Title: ZEAMMB73_Zm00001d011713, Myosin family protein with Dil domain, Zea mays

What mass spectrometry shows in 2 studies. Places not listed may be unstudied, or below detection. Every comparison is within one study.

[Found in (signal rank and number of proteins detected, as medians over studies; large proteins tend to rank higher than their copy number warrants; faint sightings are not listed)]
  leaf  rank 820 of 1700 (1 study)
  embryo  rank 1000 of 1700 (1 study)

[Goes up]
  mature zygotic embryos of maize Tuxpeño VS-535 vs immature zygotic embryos of maize Tuxpeño VS-535; mature embryo vs immature embryo: 1.6x (n=3)